# PPP1R9B – Protein phosphatase 1 regulatory subunit 9B, Chlorocebus sabaeus

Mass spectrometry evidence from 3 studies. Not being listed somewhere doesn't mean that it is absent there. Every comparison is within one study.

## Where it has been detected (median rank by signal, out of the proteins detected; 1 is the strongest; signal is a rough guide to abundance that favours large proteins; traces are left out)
- Vero E6 cells (Chlorocebus sabaeus with Severe acute respiratory syndrome coronavirus 2)	#3000 of 5200 (2 studies, 1900 to 4000)
- Vero E6 cells	#3000 of 5100 (2 studies, 1900 to 4100)
- COS-7 cells	#4100 of 7900 (1 study)